**PC 37:6**

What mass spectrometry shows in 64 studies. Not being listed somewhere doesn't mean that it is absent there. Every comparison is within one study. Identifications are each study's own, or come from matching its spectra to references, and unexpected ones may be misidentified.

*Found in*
* blood plasma (Homo sapiens)  14 studies
* blood serum (Homo sapiens)  6 studies
* liver (Mus musculus)  5 studies
* kidney (Mus musculus)  3 studies
* skeletal muscle (Mus musculus)  3 studies
* blood plasma (Rattus norvegicus)  3 studies
* brain (Mus musculus)  2 studies
* ear skin (Mus musculus)  2 studies
* blood plasma (Mus musculus)  2 studies
* retina (Mus musculus)  2 studies
* sciatic nerve (Mus musculus)  2 studies
* basal ganglia (Mus musculus)  2 studies
* cerebellum (Mus musculus)  2 studies
* cerebral cortex (Mus musculus)  2 studies
* hippocampus (Mus musculus)  2 studies
* hypothalamus (Mus musculus)  2 studies
* medulla (Mus musculus)  2 studies
* midbrain (Mus musculus)  2 studies
* olfactory bulb (Mus musculus)  2 studies
* pons (Mus musculus)  2 studies
* thalamus (Mus musculus)  2 studies
* lung airways (Mus musculus)  2 studies
* lung (Mus musculus)  2 studies
* skeletal muscle (Danio rerio)  1 study
* fruit (Fragaria x ananassa)  1 study
* Huh7 cells (Homo sapiens)  1 study
* GSC 8-11 cells (Homo sapiens)  1 study
* skeletal muscle (Homo sapiens)  1 study
* muscle (Homo sapiens)  1 study
* K562 cells (Homo sapiens)  1 study
* liver (Homo sapiens)  1 study
* prostate (Homo sapiens)  1 study
* 22Rv1 cells (Homo sapiens)  1 study
* umbilical cord blood plasma (Homo sapiens)  1 study
* cord blood plasma (Homo sapiens)  1 study
* U2OS cells (Homo sapiens)  1 study
* MIA PaCa-2 cells (Homo sapiens)  1 study
* frontal cortex (Homo sapiens)  1 study
* RCC4 cells (Homo sapiens)  1 study
* juvenile whole animal (Metacarcinus magister)  1 study
* whole animal (Metacarcinus magister)  1 study
* eye (Mus musculus)  1 study
* proximal small intestine (Mus musculus)  1 study
* distal small intestine (Mus musculus)  1 study
* gastric antrum (Mus musculus)  1 study
* gastric corpus (Mus musculus)  1 study
* dorsal root ganglion (Mus musculus)  1 study
* epididymal adipose tissue (Mus musculus)  1 study
* blood serum (Mus musculus)  1 study
* blood serum (Mus musculus with Toxoplasma gondii)  1 study
* heart (Mus musculus)  1 study
* lung (Mus musculus with Mycobacterium tuberculosis)  1 study
* mPDAC1 cells (Mus musculus)  1 study
* pancreatic cancer cells (Mus musculus)  1 study
* supraspinatus muscle (Rattus norvegicus)  1 study
* distal colon (Rattus norvegicus)  1 study
* colon (Rattus norvegicus)  1 study
* intestinal neoplasm (Rattus norvegicus)  1 study
* blood serum (Rattus norvegicus)  1 study
* hippocampus (Rattus norvegicus)  1 study
* gastrocnemius muscle (Rattus norvegicus)  1 study
* heart (Rattus norvegicus)  1 study
* kidney (Rattus norvegicus)  1 study
* lung (Rattus norvegicus)  1 study
* liver (Rattus norvegicus)  1 study

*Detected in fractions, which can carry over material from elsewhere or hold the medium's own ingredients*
* frontal cortex, extracellular vesicles (Homo sapiens)  1 study
* gastric antrum, isolated glands (Mus musculus)  1 study
* gastric corpus, isolated glands (Mus musculus)  1 study

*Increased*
* fish oil vs control — colon of rats — 3.8× (n=3)
* fish oil vs no fish oil, both with AOM — colon of rats — 3.5× (n=3)
* fish oil vs no fish oil, without tumor — distal colon of rats — 3.3× (n=3)
* 12 weeks after Mycobacterium tuberculosis infection vs uninfected — lung of adult female BALB/c mice — 1.6× (n=5)
* aged (112 weeks) vs young (8 weeks) — femoral muscle of male C57BL/6J mice — 1.5× (n=5)

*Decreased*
* lauric acid-rich diet vs normal chow, both with vehicle — plasma of female mice with experimental autoimmune encephalomyelitis — 3.4× (n=9)
* Fads2 knockout vs wild type — skeletal muscle of 8-10 week old male C57BL/6J mice — 2.2× (n=3)
* 30 days after rotator cuff tear vs before tear — left supraspinatus muscle of rats — 1.8× (n=5)
* 60 days after rotator cuff tear vs before tear — left supraspinatus muscle of rats — 2.3× (n=5)
* dimerizer (8 h) vs untreated — human U2OS osteosarcoma cells expressing Dmr-PERK — 1.6× (n=3)
* dimerizer (24 h) vs untreated — human U2OS osteosarcoma cells expressing Dmr-PERK — 2× (n=3)